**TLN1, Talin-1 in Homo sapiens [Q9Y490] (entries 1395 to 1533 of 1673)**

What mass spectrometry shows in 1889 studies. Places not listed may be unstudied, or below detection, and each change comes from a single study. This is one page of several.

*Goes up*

- recipients 1 year after transplantation vs donors before transplantation, in urine of people in living kidney transplantation: 3.3× (n=4)
- reconditioning with whole blood vs decellularized, in tissue-engineered human veins: 1.8× (n=15)

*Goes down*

- 22Rv1 prostate cancer cells vs benign RWPE-1 cells, both in MEM, in human 22Rv1 prostate cancer cells vs human RWPE-1 benign prostate epithelial cells: 1.5× (n=3)
- adrenocortical tumour vs normal adrenal tissue, in adrenal gland tissue from children: 1.5× (n=32)
- HIV-1 and SARS-CoV-2 co-infection vs mock, in primary human brain astrocytes cultured from healthy cortical tissue: 1.5× (n=3)
- EBV infection (28 days) vs uninfected, in primary B cells isolated from human peripheral blood and cultured: 1.4× (n=3)
- 7 days storage vs immediate processing, citrate tube, in large extracellular vesicles isolated from blood plasma of healthy adults: 2.5× (n=3)
- neurons vs neural progenitor cells, in cortical neurons differentiated from human induced pluripotent stem cells vs neural progenitor cells differentiated from human induced pluripotent stem cells: 24× (n=6)
- cortical organoids (IDMA medium) vs undifferentiated iPSCs, in 10-week cortical organoids differentiated from human induced pluripotent stem cells vs human induced pluripotent stem cells (UCLiOO017-A-1 line): 7.1× (n=3)
- cortical organoids (BrainPhys medium) vs undifferentiated iPSCs, in 10-week cortical organoids differentiated from human induced pluripotent stem cells vs human induced pluripotent stem cells (UCLiOO017-A-1 line): 13× (n=3)
- 14 days of differentiation (PBS) vs undifferentiated, in human neural stem cells differentiated in culture for 14 days vs human neural stem cells in culture: 3× (n=3)
- 30 days of differentiation vs undifferentiated stem cells, in human neocortex-derived neuroepithelial stem cell cultures: 3× (n=3)
- 60 days of differentiation vs undifferentiated stem cells, in human neocortex-derived neuroepithelial stem cell cultures: 3.5× (n=3)
- 90 days of differentiation vs undifferentiated stem cells, in human neocortex-derived neuroepithelial stem cell cultures: 2.6× (n=3)
- 120 days of differentiation vs undifferentiated stem cells, in human neocortex-derived neuroepithelial stem cell cultures: 2.1× (n=2)
- rosiglitazone vs solvent control, in adipocytes differentiated in culture from stromal vascular fraction cells of human subcutaneous adipose tissue: 1.5× (n=7)
- 3D bioreactor vs 2D plate culture, supermeres, in conditioned medium of human DiFi colorectal cancer cells: 2.5× (n=3)
- cysteine-free medium vs complete medium (24 h), in human HEK293T cells: 2× (n=4)
- HNF4A DNA-binding domain deletion vs wild type, at day 9, in hepatic progenitor cells (day 9 of differentiation) derived from human embryonic stem cells: 1.8× (n=4)
- HCMV infection (72 h) vs mock, in wild-type cells, in human HFF-1 foreskin fibroblasts: 2× (n=4)
- HCMV infection (72 h) vs mock, in ZAP knockout cells, in human HFF-1 foreskin fibroblasts: 1.7× (n=4)
- Ngn2-induced neurons (18 days) vs hiPSCs, in human hiPSC-derived Ngn2-induced neurons vs human hiPSCs: 2.3× (n=2)
- day 6 vs day 0 of neuronal differentiation, in H9 human embryonic stem cells differentiating into induced neurons by NGN2 induction: 1.7× (n=2)
- day 8 vs day 0 of neuronal differentiation, in H9 human embryonic stem cells differentiating into induced neurons by NGN2 induction: 1.9× (n=2)
- day 10 vs day 0 of neuronal differentiation, in H9 human embryonic stem cells differentiating into induced neurons by NGN2 induction: 2.5× (n=2)
- day 12 vs day 0 of neuronal differentiation, in H9 human embryonic stem cells differentiating into induced neurons by NGN2 induction: 3.5× (n=2)
- 9 days of differentiation vs undifferentiated iPSCs, in human iPSC-derived NGN2-induced glial-free excitatory neurons (igNeurons) differentiated from iPSCs: 3.3× (n=3)
- day 40 neurons vs undifferentiated iPSCs, in human iPSC-derived NGN2-induced glial-free excitatory neurons (igNeurons) differentiated from iPSCs: 2.9× (n=3)
- day 7 of neuronal induction vs undifferentiated iPSCs, in human iPSC-derived cells carrying doxycycline-inducible NGN2, cultured feeder-free: 5.5× (n=3)
- day 14 of neuronal induction vs undifferentiated iPSCs, in human iPSC-derived cells carrying doxycycline-inducible NGN2, cultured feeder-free: 6.1× (n=3)
- iPSC 201B7 vs parental dermal fibroblasts, in human induced pluripotent stem cells 201B7 vs human dermal fibroblasts HDF1388 in culture: 7.6× (n=3)
- aneurysm tissue without thrombus vs control aorta, in infrarenal abdominal aorta tissue from human adults: 2.5× (n=5)
- day 3 of neuronal differentiation vs undifferentiated iPSCs, in human KOLF2.1J iPSCs differentiated into neurons in culture: 1.6× (n=5)
- day 7 of neuronal differentiation vs undifferentiated iPSCs, in human KOLF2.1J iPSCs differentiated into neurons in culture: 6.1× (n=5)
- day 10 of neuronal differentiation vs undifferentiated iPSCs, in human KOLF2.1J iPSCs differentiated into neurons in culture: 11× (n=5)
- day 14 of neuronal differentiation vs undifferentiated iPSCs, in human KOLF2.1J iPSCs differentiated into neurons in culture: 18× (n=5); this study has 2 more such comparisons
- day 5 vs day 0 of doxycycline-induced NGN3 differentiation, in human NGN3-inducible iPSC-derived neurons (NGN3m line) differentiated in culture: 2.1× (n=3)
- day 5 vs day 3 of doxycycline-induced NGN3 differentiation, in human NGN3-inducible iPSC-derived neurons (NGN3m line) differentiated in culture: 1.6× (n=3)
- day 7 of differentiation vs day 0 iPSCs, in human Ff-I01 iPSCs differentiated into hepatocyte-like cells in 2D culture: 2.1× (n=3)
- day 17 of differentiation vs day 0 iPSCs, in human Ff-I01 iPSCs differentiated into hepatocyte-like cells in 2D culture: 1.4× (n=2)
- chromophobe renal cell carcinoma tumour vs adjacent healthy kidney tissue, in adjacent non-tumour kidney tissue from patients with chromophobe renal cell carcinoma: 1.7× (n=10)
- differentiation day 3 (72 h) vs proliferating myoblasts (day -1), in immortalized human KM155C25 skeletal muscle satellite cells: 1.4× (n=3)
- differentiation day 4 (96 h) vs proliferating myoblasts (day -1), in immortalized human KM155C25 skeletal muscle satellite cells: 1.5× (n=3)
- hepatocellular carcinoma vs intrahepatic cholangiocarcinoma on normal liver, in fresh-frozen tumour tissue from patients with liver or bile duct cancers: 2.1× (n=6)
- LNCaP prostate cancer cells vs benign RWPE-1 cells, both in MEM, in human LNCaP prostate cancer cells vs human RWPE-1 benign prostate epithelial cells: 1.9× (n=3)
- day 15 of differentiation vs day 0, wild type, in human LUHMES cells differentiated towards neurons in culture: 2.5× (n=3)
- lung tumor vs normal tumor-adjacent tissue, in lung tissue of non-small cell lung cancer patients: 1.7× (n=25)
- STARD7 shRNA knockdown vs control shRNA, in human MCF7 breast cancer cells: 2× (n=3)
- formalin-fixed paraffin-embedded vs fresh frozen preservation, in WHO grade I meningioma tumour tissue from patients: 2.3× (n=8)
- erythrocytes vs circulating reticulocytes, in human erythrocytes isolated from peripheral blood vs human circulating reticulocytes isolated from peripheral blood: 28× (n=4)
- day 8 vs day 0 of neuronal induction, 3D culture, in human ReNcell neural stem cells differentiated into neurons: 1.3× (n=2)
- day 18 vs day 0 of neuronal induction, 3D culture, in human ReNcell neural stem cells differentiated into neurons: 1.6× (n=2)
- rosiglitazone vs DMSO (8 days), in in vitro differentiated human SGBS adipocytes: 1.5× (n=3)
- synovial sarcoma vs undifferentiated pleomorphic sarcoma, in formalin-fixed paraffin-embedded soft tissue sarcoma tumours from patients: 1.9× (n=8)
- oxaliplatin vs untreated, both with scramble siRNA, in human SW620 colorectal cancer cells: 1.9× (n=3)
- oxaliplatin vs untreated, both with OGT knockdown, in human SW620 colorectal cancer cells: 1.7× (n=3)
- chronic vs acute stimulation at day 6, in in vitro stimulated primary human T cells: 1.5× (n=3)
- chronic vs acute stimulation at day 8, in in vitro stimulated primary human T cells: 1.7× (n=3)
- osteoblastic vs osteolytic prostate cancer bone metastasis, in decalcified lumbar vertebral cancellous bone from human cadavers: 1.7× (n=14)

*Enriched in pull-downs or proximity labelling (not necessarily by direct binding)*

- CAR-BirA BioID vs control construct, in streptavidin pull-downs from human 16HBE bronchial epithelial cells: 12× (n=4)
- FLAG-AK2 pull-down vs empty vector pull-down, both SDA crosslinked in cells, in anti-FLAG pull-downs from human 293 cells transfected with FLAG-AK2 vs anti-FLAG pull-downs from human 293 cells transfected with empty vector: 2.4× (n=3)
- extracellular vesicles vs conditioned medium, in extracellular vesicles from primary human adipose-derived stem/stromal cells cultured in serum-free medium vs conditioned medium of primary human adipose-derived stem/stromal cells cultured in serum-free medium: 8× (n=3)
- nanoparticle set A enrichment vs no nanoparticles, in human cerebrospinal fluid peptides in the flow-through of mixed-mode anion exchange glycopeptide enrichment: 5.9× (n=2)
- nanoparticle set B enrichment vs no nanoparticles, in human cerebrospinal fluid peptides in the flow-through of mixed-mode anion exchange glycopeptide enrichment: 4.6× (n=2)
- TurboID-KCNK3 pull-down vs YFP or empty-vector control, in streptavidin pull-downs of biotinylated proteins from human cells expressing TurboID constructs: 17× (n=4)
- APEX-KCNK3 pull-down vs YFP or empty-vector control, in streptavidin pull-downs of biotinylated proteins from human cells expressing APEX constructs: quantified only in APEX-KCNK3 (n=3)
- 45S rRNA FISH+ labeling vs control, in streptavidin pull-downs of biotinylated proteins from fixed human cultured cells: 2.2× (n=3)
- TurboID-PARP7 pull-down vs parental cells without TurboID, in streptavidin pull-downs of biotinylated proteins from human HAP1 cells: 22× (n=3)
- anti-Protrudin immunoprecipitation vs no-antibody control, in immunoprecipitates from DSP-crosslinked human HCT116 cells: 4.9× (n=3)
- PP1alpha pull-down vs GFP alone, in Strep-Tactin pull-downs from human HEK293 Flp-In T-REx cells stably expressing Strep-HA tagged bait proteins: 4.3× (n=3)
- SH-SZT2 pull-down (starved) vs SH-GFP pull-down, in anti-Strep pull-downs from human HEK293 Flp-In T-REx cells inducibly expressing SH-tagged bait: 53× (n=6)
- RNPS1 C-terminal deletion-TurboID vs NLS-TurboID control, in streptavidin pull-downs of biotinylated proteins from human HEK293 Flp-In T-REx cells expressing FLAG-TurboID constructs: quantified only in RNPS1 DelC (n=4)
- RNPS1 RRM-TurboID vs NLS-TurboID control, in streptavidin pull-downs of biotinylated proteins from human HEK293 Flp-In T-REx cells expressing FLAG-TurboID constructs: quantified only in RNPS1 RRM (n=4)
- TurboID-CFTR WT pull-down vs non-transfected cells, in streptavidin pull-downs of biotinylated proteins from human HEK293 cells: 20× (n=4)
- APEX-ABCC4 vs knockout cells without APEX construct, DMSO-treated, in streptavidin pull-downs of APEX-ABCC4 proximity labeling in ABCC4-knockout HEK293 cells: quantified only in ABCC4 DMSO (n=2)
- HA-miniTurboID-DPP9 S730A pull-down vs cells without bait, both with thapsigargin, in streptavidin pull-downs of biotinylated proteins from human HEK293 DPP9 knockout Flp-In T-REx cells: 7.8× (n=2)
- Myc-BirA*-PARP-7 proximity labeling vs GFP-PARP-7 control, in NeutrAvidin pull-downs of biotinylated proteins from human HEK293T cells overexpressing PARP-7 fusion proteins: quantified only in BirA*-PARP-7 (n=2)
- GFP-TRIB2 pull-down vs GFP alone, in anti-GFP pull-downs from human HEK293T cells transiently expressing GFP-fusion proteins: quantified only in TRIB2 (n=3)
- APEX2-SEC12 vs APEX2 alone, in parental cells, in human 293T cells expressing APEX2 alone or APEX2-tagged ER exit site components: 5.4× (n=4)
- APEX2-SEC13 vs APEX2 alone, in parental cells, in human 293T cells expressing APEX2 alone or APEX2-tagged ER exit site components: 8.2× (n=4)
- APEX2-SEC23B vs APEX2 alone, in parental cells, in human 293T cells expressing APEX2 alone or APEX2-tagged ER exit site components: 5× (n=4)
- APEX2-SEC24A vs APEX2 alone, in parental cells, in human 293T cells expressing APEX2 alone or APEX2-tagged ER exit site components: 5.8× (n=4); this study has 8 more such comparisons
- PSMC2-BirA* pull-down vs BirA* alone, in streptavidin pull-downs from human HEK293T (Flp-In T-REx 293) cells with tetracycline-induced expression of the biotin ligase BirA*, grown with biotin: 4× (n=4)
- PXN full-length pull-down vs eDHFR control, in Virotrap particle anti-FLAG pull-downs from human HEK293T cells: 2.4× (n=3)
- p53 pull-down vs IgG control, in starvation medium, in anti-p53 (DO1) RIME pull-downs from nuclei of human HepG2 cells: 25× (n=3)
- UltraID-MALT1 wild type vs UltraID-P2A-MALT1 control, in streptavidin pull-downs of biotin-labelled proteins from MALT1-knockout Jurkat cells reconstituted with UltraID constructs: 5.1× (n=3)
- AXL-BirA-HA pull-down vs BirA-HA alone, both not stimulated, in BioID streptavidin pull-downs from human LN229 glioblastoma cells: 15× (n=3)
- AXL-BirA-HA pull-down vs BirA-HA alone, both stimulated with GAS6, in BioID streptavidin pull-downs from human LN229 glioblastoma cells: 7.3× (n=3)
- BirA-TAZ pull-down vs BirA empty, in streptavidin BioID pull-downs from human LX-2 hepatic stellate cells: 2.2× (n=3)
- BirA-KINDLIN3 vs wild type, both with biotin, in streptavidin pull-downs from human NB4 promyelocytic leukemia cells differentiated with ATRA for 7 days: 40× (n=3)
- BirA-KINDLIN3 vs wild type, both without added biotin, in streptavidin pull-downs from human NB4 promyelocytic leukemia cells differentiated with ATRA for 7 days: 5.3× (n=3)
- Ac4GalNAz-labelled pull-down vs vehicle (DMSO) pull-down, in streptavidin pull-downs of newly synthesized extracellular matrix proteins from human NCI-H358 lung carcinoma cell tumoroids: quantified only in tumoroid Ac4GalNAz (n=4)
- PLAU pull-down vs BSA control, in streptavidin pull-downs of glycan-crosslinked ligand-receptor complexes from human pancreatic stellate cells (PSC line): 2× (n=3)
- surface biotinylation pull-down vs non-biotinylated control, in KMT2A-rearranged B-cell precursor acute lymphoblastic leukemia patient-derived xenograft cells isolated from spleens of NSG mice: quantified only in Biotinylated (n=11)
- APEX2-CCNF biotinylation with biotin-phenol vs without biotin-phenol, in streptavidin pull-downs from human SH-SY5Y cells stably expressing myc-APEX2-CCNF: 7× (n=3)
- talin1-GFP pull-down vs GFP alone, in anti-GFP pull-downs from human U2OS cells stably expressing talin1-GFP, plated on fibronectin vs anti-GFP pull-downs from human U2OS cells stably expressing GFP, plated on fibronectin: 43× (n=3)
- APEX2 biotinylation with H2O2 vs no H2O2 control, both DMSO, in APEX2-FLAG-LC3B proximity-labeling pull-downs of autophagosome-enriched fractions from human U2OS cells: 3.7× (n=4)

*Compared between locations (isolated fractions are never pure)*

- embryonal carcinoma cells vs foreskin fibroblasts, in Homo sapiens: 3.3× lower (n=3)
- EV-rich SEC fraction vs bulk protein SEC fraction, in Homo sapiens ascites: 12× higher (n=12)
- immune-enriched vs tumor-enriched cellular neighborhood, in archival FFPE triple-negative breast cancer tissue, laser-microdissected cellular neighborhoods: 1.6× higher (n=4)
- CAF secretome vs colorectal cancer cell secretome, in Homo sapiens culture medium: 1.5× higher (n=9)
- cancer-associated fibroblasts vs cancer cell lines, in Homo sapiens: 4.2× higher (n=3)
- P2 subpopulation vs unfractionated bulk sEVs, in Homo sapiens cardiac progenitor cells extracellular vesicles: 1.5× lower (n=4)
- nucleus vs cytosol, resting cells, in Homo sapiens CD4+ T cells: 3.8× lower (n=3)
- membrane/organelle fraction vs cytosol, resting cells, in Homo sapiens CD4+ T cells: 3.5× lower (n=3)
- artery vs adjacent parenchyma, non-demented control, in Homo sapiens: 10× higher (n=4)
- isolated cerebral vessels vs bulk cortical tissue, in cortical brain tissue of healthy adult humans: 6.3× higher (n=4)
- DCX-YFP high vs DCX-YFP negative cells, time point 1, in FACS-sorted cells from human cerebral organoids carrying a DCX-YFP reporter: 2.6× lower (n=3)
- cortical plate vs ventricular zone, in microdissected layers of human developing neocortex: 6.5× lower (n=4, technical repeats)
- nucleus vs cytoplasm in mock-infected cells, in Homo sapiens cultured cells: 5.6× lower (n=4)
- cultured fibroblasts vs cultured keratinocytes, in Homo sapiens: 4.2× higher (n=5)
- exomeres vs extracellular vesicle pellet, 2D culture, in conditioned medium of human DiFi colorectal cancer cells: 2.6× higher (n=3)
- heavy EVs vs small EVs, in conditioned medium of human DiFi colorectal cancer cells grown in a 3D hollow-fiber bioreactor: quantified only in Small EVs (n=4)
- non-vesicular fraction vs small EVs, in conditioned medium of human DiFi colorectal cancer cells grown in a 3D hollow-fiber bioreactor: 18× lower (n=4)
- embryonic stem cells vs foreskin fibroblasts, in Homo sapiens: 4.9× lower (n=3)
- epithelium overlying fibroblastic foci vs IPF alveoli, in laser-capture microdissected formalin-fixed lung tissue from humans: 1.7× lower (n=11)
- FOXJ1-positive vs FOXJ1-negative epithelium, in laser-microdissected epithelial cells from human fallopian tube lesions and high-grade serous carcinoma: 2.1× lower (n=25)
- fibroblasts vs embryonic stem cells, in Homo sapiens: 3.7× higher (n=3)
- fibroblastic foci vs IPF alveoli, in laser-capture microdissected formalin-fixed lung tissue from humans: 1.6× higher (n=12)
- fibroblasts vs iPSCs, in Homo sapiens: 4.9× higher (n=3)
- foreskin fibroblasts vs H9 embryonic stem cells, in Homo sapiens: 3.2× higher (n=3)
- foreskin fibroblasts vs HS980 embryonic stem cells, in Homo sapiens: 3× higher (n=3)
- nuclear vs cytoplasmic fraction, mock-infected, in Homo sapiens foreskin fibroblasts: 3.6× lower (n=3)
- tumor cell regions vs cancer-associated fibroblast regions, in Homo sapiens: 5.1× lower (n=3)
- plasma membrane vs whole cell lysate, in Homo sapiens HEK293 cells: 6.5× higher (n=3)
- nuclear fraction vs cytoplasmic fraction, in Homo sapiens HEK293F cells: 2.8× lower (n=4)
- microsomes vs cell lysate, in human HEK293T cells expressing cleavable epitope-tagged REEP5: 1.5× lower (n=3)
- microsomes vs cell lysate, in human HEK293T cells expressing cleavable epitope-tagged SEC61b: 1.6× lower (n=3)
- hepatic stellate cells vs hepatocytes, in Homo sapiens: 7× higher (n=3)
- HLE cells vs PH5CH hepatocytes, in Homo sapiens: 1.5× lower (n=3)
- Huh-7 Lunet hepatoma cells vs HEK293 cells, in Homo sapiens: 1.8× higher (n=4)
- HUVECs vs iPSCs, in Homo sapiens: 10× higher (n=3)
- neurites vs somata, wild-type ZNF804A, in Homo sapiens iPSC-derived cortical neurons: 2.5× higher (n=5)
- 100,000 g pellet vs 10,000 g pellet, in extracellular vesicles from conditioned medium of human Jurkat cells: 2.5× higher (n=3)
- KURAMOCHI vs NIHOVCAR3 cells, in Homo sapiens: 2.3× higher (n=6)
- KURAMOCHI vs CAOV3 cells, in Homo sapiens: 2.6× higher (n=6)
- liver sinusoidal endothelial cells vs hepatocytes, in Homo sapiens: 4.6× higher (n=3)
- low-density vs normal-density neutrophils, both from G-CSF-treated donors, in Homo sapiens: 1.6× lower (n=6)
- blood vessels vs alveoli, in laser-microdissected formalin-fixed paraffin-embedded lung sections from people with idiopathic pulmonary fibrosis: 2× higher (n=3)